fabI, Enoyl-[acyl-carrier-protein] reductase [NADH] in Bordetella pertussis

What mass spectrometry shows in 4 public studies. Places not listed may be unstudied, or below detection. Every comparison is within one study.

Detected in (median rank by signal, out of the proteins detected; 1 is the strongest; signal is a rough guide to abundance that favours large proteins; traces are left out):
* cultured cells: rank 140 of 1500 (4 studies, 120 to 320)

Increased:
* iron-depleted vs iron-replete medium, wild type, in Bordetella pertussis Tohama I cultured in Steiner-Scholte medium: 1.7× (n=4)
* iron-depleted vs iron-replete medium, hfq mutant, in Bordetella pertussis Tohama I cultured in Steiner-Scholte medium: 1.6× (n=4)

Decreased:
* JN1 rplN 5'-UTR mutant vs wild type, in TCA-precipitated culture supernatant of Bordetella pertussis Tohama I grown in Stainer-Scholte medium: 1.5× (n=3)